Title: Exog – Nuclease EXOG, mitochondrial in Mus musculus

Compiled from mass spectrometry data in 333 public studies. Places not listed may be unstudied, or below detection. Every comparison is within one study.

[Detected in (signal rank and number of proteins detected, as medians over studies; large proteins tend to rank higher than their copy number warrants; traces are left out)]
- blood myeloid cells — rank 480 of 6000 (1 study)
- gonadal white adipocytes — rank 600 of 7600 (1 study)
- corpus callosum — rank 890 of 5100 (2 studies, 600 to 1200)
- frontal cortex — rank 1400 of 5400 (2 studies, 1200 to 1500)
- thalamus — rank 1800 of 8800 (1 study)
- cortical cultures (Mus musculus with Human alphaherpesvirus 1) — rank 1200 of 4100 (1 study)
- cerebral cortex — rank 1400 of 4800 (14 studies, middle half 1200 to 1800)
- cortical cultures — rank 1400 of 4200 (1 study)
- Purkinje cells — rank 1100 of 2600 (1 study)
- cortex — rank 1400 of 4200 (3 studies, 1300 to 3300)
- MIN6 cells — rank 1700 of 5600 (2 studies, 1600 to 1700)
- striatum — rank 1700 of 5700 (7 studies, 1000 to 1900)
- hippocampal neurons — rank 2000 of 7300 (2 studies, 1500 to 2400)
- hippocampal CA pyramidal cell layer — rank 1500 of 3800 (1 study)
- hippocampus — rank 1600 of 4400 (39 studies, middle half 1300 to 1800)
- forebrain excitatory neurons — rank 1600 of 4700 (1 study)
- cerebellum — rank 1900 of 6000 (7 studies, 1200 to 2500)
- brain — rank 1700 of 5000 (40 studies, middle half 1400 to 2100)
- primary neurons — rank 2400 of 9200 (1 study)
- T cells — rank 1900 of 6100 (1 study)
- liver-recruited macrophages — rank 1700 of 4600 (1 study)
- prefrontal cortex — rank 1900 of 5600 (4 studies, 1400 to 2600)
- activated splenocytes — rank 1800 of 5000 (1 study)
- Neuro-2a cells — rank 2200 of 7200 (2 studies, 1500 to 2900)
- hypothalamus — rank 2000 of 6300 (5 studies, 1600 to 2200)
- GT1-7 cells — rank 1700 of 4200 (1 study)
- nucleus accumbens — rank 1900 of 5400 (1 study)
- naive CD4+ T cells — rank 1800 of 4500 (1 study)
- spinal cord — rank 1500 of 3300 (3 studies, 1500 to 2200)
- dentate gyrus granule cell layer — rank 1700 of 3700 (1 study)
- olfactory bulb — rank 1700 of 3600 (3 studies, 1600 to 1900)
- retina — rank 2000 of 4600 (8 studies, middle half 1700 to 2500)
- CGR8 cells — rank 2200 of 6000 (1 study)
- motor cortex — rank 1300 of 2100 (1 study)
- cortical neurons — rank 2100 of 5500 (7 studies, 1500 to 2800)
- colon epithelium (Mus musculus with Citrobacter rodentium) — rank 2300 of 6300 (1 study)
- cortical neurons (Mus musculus with West Nile virus) — rank 2100 of 4800 (1 study)
- small intestine epithelium — rank 2200 of 4900 (1 study)
- cultured hippocampal neurons — rank 2200 of 4400 (1 study)
- embryonic cerebral cortex — rank 2600 of 6200 (2 studies, 2300 to 2800)
- colon epithelial cells — rank 2500 of 5800 (4 studies, 870 to 3000)
- bone marrow inflammatory monocytes — rank 2700 of 6700 (1 study)
- NSC-34 cells — rank 2700 of 6300 (1 study)
- neural retina — rank 2700 of 6200 (2 studies, 2100 to 3200)
- brainstem — rank 2000 of 3300 (1 study)
- pancreatic islets — rank 2900 of 7200 (4 studies, 2900 to 3300)
- spermatogonia — rank 3000 of 7300 (1 study)
- lung tumor — rank 2300 of 4400 (1 study)
- cortico-hippocampal neurons — rank 2200 of 3800 (1 study)
- jejunum — rank 3100 of 7600 (2 studies, 1600 to 4600)
- retinal progenitor cells — rank 2400 of 4700 (1 study)
- primary myoblasts — rank 2500 of 5000 (2 studies, 2300 to 2700)
- lymph node T cells — rank 3000 of 7000 (1 study)
- liver endothelial cells — rank 2300 of 4100 (1 study)
- round spermatids — rank 3100 of 7000 (1 study)
- heart left ventricle — rank 2600 of 5000 (1 study)
- naive CD8+ T cells — rank 2500 of 4300 (1 study)
- microglia — rank 3000 of 6300 (7 studies, 2200 to 3700)
- dentate gyrus — rank 2600 of 4700 (1 study)
- intestinal epithelial cells — rank 3300 of 7300 (1 study)
- small intestine — rank 3200 of 6900 (1 study)
- Hoxb8-derived neutrophils — rank 2400 of 3900 (1 study)
- mixed forebrain culture — rank 2300 of 3300 (1 study)
- B cells — rank 3100 of 6000 (3 studies, 2000 to 5100)
- cardiomyocytes — rank 3000 of 5800 (2 studies, 2600 to 3500)
- anterior presomitic mesoderm — rank 3500 of 7500 (1 study)
- fibroblasts — rank 3600 of 7900 (1 study)
- hematopoietic progenitor cells — rank 3300 of 6600 (1 study)
- brain endothelial cells — rank 3100 of 5500 (3 studies, 2000 to 3200)
- spleen B cells — rank 3200 of 5900 (2 studies, 2700 to 3700)
- splenic red pulp macrophages — rank 3300 of 6400 (1 study)
- lung fibroblasts — rank 3500 of 7100 (1 study)
- neural progenitor cells — rank 3300 of 6300 (1 study)
- marginal zone B cells — rank 3000 of 4900 (1 study)
- splenic marginal zone B cells — rank 3000 of 4900 (1 study)
- forearm bone — rank 3400 of 6400 (1 study)
- somites — rank 3700 of 7500 (1 study)
- activated B cells — rank 3800 of 7800 (2 studies, 3100 to 4500)
- Hoxb8 progenitor cells — rank 3000 of 4800 (1 study)
- hepatoma cells — rank 4000 of 8600 (1 study)
- spermatocytes — rank 3600 of 7000 (1 study)
- IMG microglial cells — rank 3800 of 7700 (2 studies, 3300 to 4300)
- posterior presomitic mesoderm — rank 3800 of 7400 (1 study)
- thymus — rank 3900 of 7900 (2 studies, 3500 to 4200)
- activated CD4+ T cells — rank 3000 of 4600 (2 studies, 2800 to 3200)
- dorsal root ganglion — rank 3900 of 7900 (3 studies, 3400 to 4100)
- pelvis — rank 3400 of 6100 (1 study)
- peritoneal macrophages — rank 3600 of 6800 (1 study)
- blood progenitor cells — rank 4000 of 8300 (1 study)
- pancreatic epithelial cells — rank 3200 of 5400 (1 study)
- AML cells — rank 3300 of 5600 (1 study)
- spinal cord stem cell cultures — rank 3100 of 4900 (1 study)
- CD8+ T cells — rank 3700 of 6800 (7 studies, 2300 to 4200)
- left atrium — rank 3200 of 5300 (2 studies, 2700 to 3700)
- right ventricle — rank 3100 of 4800 (2 studies)
- cytotoxic T cells — rank 3600 of 6600 (1 study)
- liver sinusoidal endothelial cells — rank 3600 of 6500 (1 study)
- heart — rank 3200 of 5200 (6 studies, 2800 to 3800)
- N9 microglia — rank 3600 of 6300 (1 study)
- forebrain — rank 3900 of 7600 (1 study)
- macrophages — rank 3300 of 5500 (2 studies, 3300 to 3400)
- embryonic fibroblasts — rank 3700 of 6800 (12 studies, middle half 3300 to 4000)
- cultured microglia — rank 3800 of 7000 (1 study)
- spinal cord macrophages — rank 4200 of 8400 (1 study)
- neuroblastoma tumor — rank 4200 of 8200 (2 studies, 4100 to 4300)
- femur — rank 3700 of 6200 (1 study)
- small cell lung cancer cells — rank 3500 of 5700 (1 study)
- left ventricle — rank 3200 of 4800 (3 studies, 2900 to 3300)
- immortalized bone marrow-derived macrophages — rank 3700 of 6300 (1 study)
- brown adipose tissue — rank 4000 of 7000 (2 studies, 3600 to 4400)
- pericytes — rank 3400 of 5000 (1 study)
- bone marrow-derived macrophages — rank 4200 of 7800 (3 studies, 4200 to 5500)
- hippocampal graft (Homo sapiens with Mus musculus) — rank 4200 of 7600 (1 study)
- E0771 cells — rank 3800 of 6000 (1 study)
- CD4+ T cells — rank 4100 of 7100 (5 studies, 2400 to 4400)
- J774A.1 cells — rank 3800 of 5900 (1 study)
- glomerulus — rank 4200 of 7400 (2 studies, 4000 to 4300)
- mini-oocytes — rank 3800 of 6000 (1 study)
- diaphragm — rank 3900 of 6100 (1 study)
- stomach — rank 4400 of 7700 (3 studies, 3700 to 4800)
- γδT17 cells — rank 3900 of 6100 (1 study)
- liver — rank 4300 of 7200 (9 studies, middle half 3800 to 4800)
- BV-2 cells — rank 4000 of 6200 (3 studies, 3700 to 4800)
- LM3 cells — rank 3800 of 5800 (1 study)
- cortical astrocytes — rank 4100 of 6500 (1 study)
- lung — rank 4500 of 7900 (7 studies, 3400 to 5500)
- embryonic stem cells — rank 4400 of 7200 (3 studies, 1300 to 4900)
- RAW264.7 cells — rank 4100 of 6200 (1 study)
- astrocytes — rank 4300 of 6800 (2 studies, 3500 to 5200)
- intestine — rank 4700 of 8000 (1 study)
- embryo head — rank 4600 of 7400 (1 study)
- pancreas — rank 4800 of 7900 (1 study)
- ovary — rank 4800 of 7900 (1 study)
- spleen — rank 4900 of 8100 (5 studies, 2800 to 5200)
- kidney tubules — rank 4400 of 6600 (1 study)
- podocytes — rank 4700 of 7400 (1 study)
- kidney glomerulus — rank 5100 of 8800 (1 study)
- kidney — rank 4700 of 7400 (5 studies, 3000 to 5500)
- ML-1 cells — rank 4700 of 7100 (1 study)
- MutuDC cells — rank 4500 of 6400 (1 study)
- visceral adipose tissue — rank 5300 of 8700 (1 study)
- adipose tissue — rank 4500 of 6500 (1 study)
- glomeruli — rank 5700 of 9700 (1 study)
- testis — rank 5700 of 9600 (2 studies, 4600 to 6900)
- subcutaneous adipose tissue — rank 5500 of 8700 (1 study)
- colon — rank 5200 of 7500 (1 study)

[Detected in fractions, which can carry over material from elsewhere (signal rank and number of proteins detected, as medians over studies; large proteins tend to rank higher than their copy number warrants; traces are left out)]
- hippocampus, autophagic vesicles — rank 190 of 1800 (1 study)
- brain, mitochondria — rank 330 of 2500 (2 studies, 160 to 500)
- striatum, synaptic mitochondria — rank 230 of 1000 (1 study)
- prefrontal cortex, synaptic membranes — rank 510 of 3100 (1 study)
- striatum, synaptic membranes — rank 510 of 3000 (1 study)
- forebrain, integral membranes — rank 490 of 1900 (1 study)
- cerebral cortex, synaptosomes — rank 1000 of 8100 (1 study)
- cerebral cortex, synaptoneurosomes — rank 550 of 2300 (1 study)
- brain, membranes — rank 780 of 3900 (3 studies, 550 to 960)
- hippocampus, synaptosomes — rank 800 of 4000 (4 studies, 580 to 930)
- synaptosomes — rank 750 of 3000 (1 study)
- heart, mitochondria — rank 750 of 3000 (1 study)
- hippocampus, P2 membrane fraction — rank 780 of 2900 (1 study)
- hippocampus, synaptic membranes — rank 790 of 2900 (1 study)
- frontal cortex, synaptosomes — rank 850 of 3100 (1 study)
- striatum, synaptosomes — rank 1400 of 7800 (1 study)
- retina, membranes — rank 1100 of 4200 (1 study)
- brain and spinal cord, myelin — rank 1200 of 4400 (1 study)
- brain, synaptoneurosomes — rank 1200 of 4300 (1 study)
- bone marrow, membranes — rank 2300 of 8500 (1 study)

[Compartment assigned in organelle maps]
- mitochondrion — cortical neurons, E14TG2a cells

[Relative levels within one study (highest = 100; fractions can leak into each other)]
- microglia 100, cultured microglia 78, BV-2 cells 49
- brain 100, liver 21, kidney 20
- brain 100, heart 23, lung 23, subcutaneous white adipose tissue 22, down to bone marrow 13
- dorsal spinal cord 100, dorsal root ganglion 24, sciatic nerve 16, paw skin 15
- fractions of 4T1 cells: motile vesicles 100, 2800 g pellet 75, blebbisomes 49, large extracellular vesicles 11

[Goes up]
- Myc knockout vs control, in splenic follicular B cells from mice, sorted and activated in culture with anti-IgM and IL-4 for 24 h: 1.7× (n=3)
- 4 weeks vs 1 week of age, in brain of C57BL/6J mice: 2× (n=9)
- 72 h of epiblast-like cell induction vs untreated, in mouse embryonic stem cells (E14TG2a) differentiated towards epiblast-like cells: 1.6× (n=4)
- day 4 neutrophils vs day 0 progenitors, control cells, in neutrophils differentiated from mouse Hoxb8 cells for 4 days vs mouse Hoxb8 cell-derived progenitors, before differentiation: 2× (n=3)
- hepatocyte-specific Atg7 knockout vs control, in cytoplasmic fraction of livers from 3-month-old C57BL/6 mice: 2.7×
- osmotic stress (sucrose 450 mosm/L, 24 h) vs control medium, both Bpgm knockdown, in mouse embryonic fibroblast (MEF) cells: 2.8× (n=5)
- tirapazamine-resistant subline (kept in 5 µM tirapazamine) vs parental line, in mouse MH22a hepatoma cells: 1.5× (n=3)
- E15.5 vs E14, in neocortex lysate of CD-1 mice: quantified only in E15.5 (n=3)
- siRNA knockdown vs negative control siRNA, in cultured NG2-positive pericytes from mouse skin: 1.5× (n=3)
- early diplotene vs late pachytene spermatocytes, in sorted male germ cells from mouse testis: 1.9× (n=3)

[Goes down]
- LPS + IL-4 stimulation vs naive, in primary B cells from mouse lymph nodes, activated in culture: 1.9× (n=3)
- activated vs naive, in primary B cells from mouse lymph nodes: 2.3× (n=3)
- LPS and IL-4 (24 h) vs naive, in CD19+ B cells sorted from lymph nodes of adult C57BL/6 mice: 1.5× (n=3)
- TLR9 ligand added vs none, in wild-type B cells stimulated with anti-IgM and anti-CD40, in splenic CD23+ B cells from mice, purified and stimulated in vitro: 1.5× (n=4)
- TLR9 ligand added vs none, in Rock1 knockout B cells stimulated with anti-IgM and anti-CD40, in splenic CD23+ B cells from mice, purified and stimulated in vitro: 1.4× (n=4)
- anti-CD40 + IL-4 (40 h) vs naive, in B cells purified from lymph nodes of adult C57BL/6 mice: 1.9× (n=3)
- anti-IgM (40 h) vs naive, in B cells purified from lymph nodes of adult C57BL/6 mice: 2× (n=3)
- anti-IgM + anti-CD40 (40 h) vs naive, in B cells purified from lymph nodes of adult C57BL/6 mice: 2.2× (n=3)
- anti-IgM + anti-CD40 + IL-4 (40 h) vs naive, in B cells purified from lymph nodes of adult C57BL/6 mice: 2.7× (n=3)
- anti-IgM + IL-4 (40 h) vs naive, in B cells purified from lymph nodes of adult C57BL/6 mice: 2.5× (n=3)
- CD3/CD28 stimulation for 48 h vs not stimulated, Foxk1 knockout, in CD8+ T cells from wild-type mice: 1.6× (n=4)
- Usp30 knockout vs wild type, IL-2 maintained, in in vitro activated cytotoxic T lymphocytes from mouse, maintained in IL-2: 16× (n=4)
- Usp30 knockout vs wild type, both restimulated with anti-CD3 for 4.5 h, in in vitro activated cytotoxic T lymphocytes from mouse, maintained in IL-2: 6.4× (n=4)
- Usp30 knockout vs wild type, both restimulated with anti-CD3 for 4.5 h plus cycloheximide, in in vitro activated cytotoxic T lymphocytes from mouse, maintained in IL-2: 12× (n=4)
- heterozygous Chchd10 mutant knock-in vs wild type, in heart tissue of mice: 1.6× (n=4)
- 4 weeks vs 1 week of age, in liver of C57BL/6J mice: 1.6× (n=10)
- high-fat diet, L-NAME and chronic hypoxia vs standard chow diet, in right ventricle of adult mice: 1.7× (n=4)
- chronic hypoxia vs standard chow diet (normoxia), in right ventricle of adult mice: 1.5× (n=4)

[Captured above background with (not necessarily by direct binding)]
- anti-α1 IP vs anti-Gria2/3 control IP, in immunoprecipitates from mouse hippocampus extract: 2.3× (n=4)
- 5'tRF-Glu(CTC) mimic pull-down vs scrambled RNA pull-down, in RNA pull-downs from mouse MIN6 insulinoma cells: 12× (n=4)
- Biotin-pd7SK pull-down vs scrambled Biotin-scr control, in streptavidin pull-downs with biotinylated RNA oligonucleotides from lysate of mouse NSC-34 cells: 2.5× (n=3)
- anti-α1 IP vs anti-Gria2/3 control IP, in immunoprecipitates from mouse olfactory bulb extract: 2.2× (n=4)

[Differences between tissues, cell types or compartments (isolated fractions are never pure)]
- MoVes vs large EVs, in extracellular vesicles from mouse 4T1 breast cancer cells: 7.7× higher (n=3)
- brain capillary fraction vs whole brain lysate, in Mus musculus: 1.8× lower (n=4)
- isolated brain endothelial cells vs full brain tissue, in Mus musculus: 2.7× lower (n=4)
- cerebellum vs frontal cortex, in Mus musculus: 1.8× lower (n=8)
- dorsal spinal cord vs dorsal root ganglia, in Mus musculus: 4.1× higher (n=6)
- kidney vs brain, in Mus musculus: 5× lower (n=2)
- liver vs brain, in Mus musculus: 4.8× lower (n=2)
- nucleus vs cytosol, in mouse neural stem cells: 1.9× higher (n=4)
- pDC vs cDC1, in Mus musculus: 1.8× higher (n=4)
- outer nuclear layer vs photoreceptor segments, in control mice, in Mus musculus: 6.5× lower (n=6)